# PC 33:1

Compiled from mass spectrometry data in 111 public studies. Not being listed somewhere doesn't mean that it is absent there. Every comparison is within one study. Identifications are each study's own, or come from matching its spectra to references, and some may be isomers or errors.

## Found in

* blood plasma (Homo sapiens) [13 studies]
* liver (Mus musculus) [10 studies]
* blood plasma (Mus musculus) [6 studies]
* blood serum (Homo sapiens) [5 studies]
* cerebral cortex (Mus musculus) [4 studies]
* blood plasma (Rattus norvegicus) [4 studies]
* kidney (Mus musculus) [3 studies]
* retina (Mus musculus) [3 studies]
* sciatic nerve (Mus musculus) [3 studies]
* heart (Mus musculus) [3 studies]
* head (Drosophila melanogaster) [2 studies]
* subcutaneous adipose tissue (Homo sapiens) [2 studies]
* visceral adipose tissue (Homo sapiens) [2 studies]
* white adipose tissue (Homo sapiens) [2 studies]
* Huh-7 Lok cells (Homo sapiens) [2 studies]
* C2C12 cells (Mus musculus) [2 studies]
* feces (Mus musculus) [2 studies]
* peritoneal macrophages (Mus musculus) [2 studies]
* bone marrow-derived macrophages (Mus musculus) [2 studies]
* skeletal muscle (Mus musculus) [2 studies]
* basal ganglia (Mus musculus) [2 studies]
* cerebellum (Mus musculus) [2 studies]
* hippocampus (Mus musculus) [2 studies]
* hypothalamus (Mus musculus) [2 studies]
* medulla (Mus musculus) [2 studies]
* midbrain (Mus musculus) [2 studies]
* olfactory bulb (Mus musculus) [2 studies]
* thalamus (Mus musculus) [2 studies]
* lung airways (Mus musculus) [2 studies]
* lung (Mus musculus) [2 studies]
* eggs (Aedes albopictus) [1 study]
* bulb (Allium sativum) [1 study]
* blood plasma (Bos taurus) [1 study]
* uterine flush (Bos taurus) [1 study]
* follicular fluid (Bos taurus) [1 study]
* duodenum (Canis lupus familiaris) [1 study]
* ileum (Canis lupus familiaris) [1 study]
* colon (Canis lupus familiaris) [1 study]
* rectum (Canis lupus familiaris) [1 study]
* blood plasma (Canis lupus familiaris) [1 study]
* skeletal muscle (Danio rerio) [1 study]
* fruit (Fragaria x ananassa) [1 study]
* HEK293 cells (Homo sapiens) [1 study]
* MDA-MB-468 cells (Homo sapiens) [1 study]
* SKOV3IP1 cells (Homo sapiens) [1 study]
* urine (Homo sapiens) [1 study]
* bronchoalveolar lavage fluid (Homo sapiens) [1 study]
* Huh7 cells (Homo sapiens) [1 study]
* pancreatic cyst fluid (Homo sapiens) [1 study]
* skeletal muscle (Homo sapiens) [1 study]
* muscle (Homo sapiens) [1 study]
* K562 cells (Homo sapiens) [1 study]
* iPSC-derived cardiomyocytes (Homo sapiens) [1 study]
* CD4+ T cells (Homo sapiens) [1 study]
* breast milk (Homo sapiens) [1 study]
* liver (Homo sapiens) [1 study]
* prostate (Homo sapiens) [1 study]
* 22Rv1 cells (Homo sapiens) [1 study]
* HCT116 cells (Homo sapiens) [1 study]
* umbilical cord blood plasma (Homo sapiens) [1 study]
* cord blood plasma (Homo sapiens) [1 study]
* HepG2 cells (Homo sapiens) [1 study]
* prostate cell lines (Homo sapiens) [1 study]
* stool (Homo sapiens) [1 study]
* HCT116 spheroids (Homo sapiens) [1 study]
* HT-29 spheroids (Homo sapiens) [1 study]
* MIA PaCa-2 cells (Homo sapiens) [1 study]
* frontal cortex (Homo sapiens) [1 study]
* blood (Homo sapiens) [1 study]
* HT-1080 cells (Homo sapiens) [1 study]
* A549 cells (Homo sapiens) [1 study]
* leaf (Lactuca sativa) [1 study]
* brain (Mesocricetus auratus) [1 study]
* juvenile whole animal (Metacarcinus magister) [1 study]
* eye (Mus musculus) [1 study]
* small intestine (Mus musculus) [1 study]
* testis (Mus musculus) [1 study]
* white adipose tissue (Mus musculus) [1 study]
* cecal contents (Mus musculus) [1 study]
* proximal small intestine (Mus musculus) [1 study]
* distal small intestine (Mus musculus) [1 study]
* gastric antrum (Mus musculus) [1 study]
* gastric corpus (Mus musculus) [1 study]
* dorsal root ganglion (Mus musculus) [1 study]
* epididymal adipose tissue (Mus musculus) [1 study]
* cecum (Mus musculus) [1 study]
* cecum (Mus musculus with Bacteroides thetaiotaomicron) [1 study]
* pons (Mus musculus) [1 study]
* ear skin (Mus musculus) [1 study]
* blood serum (Mus musculus) [1 study]
* blood serum (Mus musculus with Toxoplasma gondii) [1 study]
* lung (Mus musculus with Mycobacterium tuberculosis) [1 study]
* adipose tissue (Mus musculus) [1 study]
* heart ventricle (Mus musculus) [1 study]
* mPDAC1 cells (Mus musculus) [1 study]
* pancreatic cancer cells (Mus musculus) [1 study]
* CD4+ T cells (Mus musculus) [1 study]
* brain (Mus musculus) [1 study]
* leaf (Ocimum basilicum) [1 study]
* supraspinatus muscle (Rattus norvegicus) [1 study]
* distal colon (Rattus norvegicus) [1 study]
* colon (Rattus norvegicus) [1 study]
* intestinal neoplasm (Rattus norvegicus) [1 study]
* blood serum (Rattus norvegicus) [1 study]
* hippocampus (Rattus norvegicus) [1 study]
* gastrocnemius muscle (Rattus norvegicus) [1 study]
* heart (Rattus norvegicus) [1 study]
* kidney (Rattus norvegicus) [1 study]
* lung (Rattus norvegicus) [1 study]
* liver (Rattus norvegicus) [1 study]
* fruit (Solanum lycopersicum) [1 study]

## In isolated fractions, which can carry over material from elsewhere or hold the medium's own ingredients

* blood plasma, HDL (Homo sapiens) [1 study]
* skeletal muscle, mitochondria (Homo sapiens) [1 study]
* frontal cortex, extracellular vesicles (Homo sapiens) [1 study]
* gastric antrum, isolated glands (Mus musculus) [1 study]
* gastric corpus, isolated glands (Mus musculus) [1 study]
* endothelial cells, extracellular vesicles (Mus musculus) [1 study]
* gastrocnemius muscle, mitochondria (Rattus norvegicus) [1 study]
* kidney cortex, mitochondria (Rattus norvegicus) [1 study]

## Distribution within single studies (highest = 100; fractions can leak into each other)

* Mus musculus: pons 100, medulla 98, thalamus 72, hypothalamus 58, down to cerebral cortex 10

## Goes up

* saturated fat diet (4 weeks) vs baseline [blood plasma from adult women]: 1.7x (n=7)
* 8 weeks of endurance treadmill training vs 8 weeks sedentary control [blood plasma of adult male F344 rats]: 1.6x (n=5)
* lauric acid-rich diet vs normal chow, both with vehicle [plasma of female mice with experimental autoimmune encephalomyelitis]: 1.8x (n=9)
* after meal vs before meal, high-fat diet [blood plasma of rats fed a high-fat diet]: 1.6x (n=10)
* humanization with healthy human stool vs germ-free [cecal contents of germ-free mice]: 7x (n=4)
* fish oil vs no fish oil, both with AOM [colon of rats]: 1.8x (n=3)
* PFOA vs vehicle [liver of male humanized PPARa mice]: 1.8x (n=5)
* lipid-depleted vs lipid-replete serum, in RPMI [KrasG12D; Trp53-null mouse pancreatic ductal adenocarcinoma cells (mPDAC1) cultured in RPMI-1640]: 2.6x (n=3)
* lipid-depleted vs lipid-replete serum, in TIFM [KrasG12D; Trp53-null mouse pancreatic ductal adenocarcinoma cells (mPDAC1) cultured in TIFM]: 3.1x (n=3)
* lipid-depleted vs lipid-replete serum, in TIFM + arginine [KrasG12D; Trp53-null mouse pancreatic ductal adenocarcinoma cells (mPDAC1) cultured in TIFM supplemented with 1.149 mM arginine]: 3.1x (n=3)
* 8 weeks of endurance training vs sedentary control [white adipose tissue of adult male F344 rats]: 2x (n=5)

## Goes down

* diabetic (type 1 diabetes) vs non-diabetic [plasma of 36-week-old non-obese diabetic (NOD) mice]: 2x (n=30)
* db/db diabetic vs db/m control [blood plasma of mice]: 1.6x (n=5)
* SCD inhibitor CAY10566 vs vehicle, both on low oleic acid diet [blood plasma of B16F10 melanoma-bearing C57BL/6 mice]: 2.2x (n=6)
* high-fat diet vs low-fat control diet, before meal [blood plasma of rats fed a high-fat diet vs blood plasma of rats fed a low-fat control diet]: 2.1x (n=10)
* alkylglycerol diet vs standard chow, in dilated cardiomyopathy [blood plasma of 26-week-old female mice]: 1.5x (n=7)
* alkylglycerol diet vs standard chow, in non-transgenic mice [blood plasma of 26-week-old female mice]: 1.8x (n=11)
* alkylglycerol diet vs standard chow, in dilated cardiomyopathy [blood plasma of 26-week-old male mice]: 1.5x (n=8)
* streptozotocin-induced diabetes (16 weeks) vs non-diabetic vehicle [blood plasma of adult male FVB/NJ mice]: 1.6x (n=6)
* 3 months after delivery vs at delivery [breast milk of lactating women]: 1.7x (n=44)
* Fads2 knockout vs wild type [liver of 8-10 week old male C57BL/6J mice]: 2.9x (n=3)
* mdx/mTR vs wild type [tibialis anterior muscle of mice]: 1.9x (n=6)

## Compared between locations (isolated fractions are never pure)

* bone marrow-derived macrophages vs resident peritoneal macrophages [Mus musculus]: 5x higher (n=6)
* cerebellum vs cerebral cortex [brain regions of 92-week-old wild-type C57BL/6N mice]: 2.7x higher (n=16)